Title: CTAGE6 (cTAGE family member 6) in Homo sapiens

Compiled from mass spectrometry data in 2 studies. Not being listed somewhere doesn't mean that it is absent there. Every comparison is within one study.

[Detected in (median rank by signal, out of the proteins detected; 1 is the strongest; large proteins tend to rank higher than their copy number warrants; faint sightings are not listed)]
  Mast97 cells [#2200 of 8700 (1 study)]
  KCNR cells [#2300 of 8700 (1 study)]
  MAST109 cells [#2700 of 8700 (1 study)]
  SEM cells [#4700 of 8100 (1 study)]